CYB5R3 (NADH-cytochrome b5 reductase), Cavia porcellus

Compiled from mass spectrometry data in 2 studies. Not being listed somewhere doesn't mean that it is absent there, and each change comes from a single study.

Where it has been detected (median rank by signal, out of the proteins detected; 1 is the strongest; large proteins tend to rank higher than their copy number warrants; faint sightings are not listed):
- cochlea | rank 150 of 1300 (1 study)
- sclera | rank 360 of 6100 (1 study)
- retina | rank 450 of 6600 (1 study)
- choroid | rank 540 of 6700 (1 study)